**XP_020946096.1 poly(U)-binding-splicing factor PUF60 isoform X2, Sus scrofa**

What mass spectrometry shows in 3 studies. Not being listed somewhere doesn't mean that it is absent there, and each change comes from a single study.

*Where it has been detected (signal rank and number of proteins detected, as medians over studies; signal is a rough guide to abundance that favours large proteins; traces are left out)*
muscle satellite cells: rank 1200 of 2700 (1 study)
heart: rank 990 of 1700 (1 study)
skeletal muscle (thigh): rank 1200 of 1700 (1 study)

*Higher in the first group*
skeletal muscle of domestic pigs; DMD exon 52 deletion vs wild type, younger than 1 week: 1.5x (n=4)